PP_1585 (Antidote protein) in Pseudomonas putida [Q88MI6]

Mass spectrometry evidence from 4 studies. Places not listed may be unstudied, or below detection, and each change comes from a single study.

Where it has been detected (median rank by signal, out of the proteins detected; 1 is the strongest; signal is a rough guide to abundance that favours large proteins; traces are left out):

  cultured cells	rank 1400 of 2100 (4 studies, 1300 to 2100)

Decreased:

  engineered Pseudomonas putida KT2440 strain grown in M9 minimal medium; p-coumarate added to D-alanine and L-malate vs D-alanine and L-malate alone: 3.9-fold (n=3)
  Pseudomonas putida KT2440 cells; 50 uM PQQ vs DMSO, start-phase culture: 2.5-fold (n=4)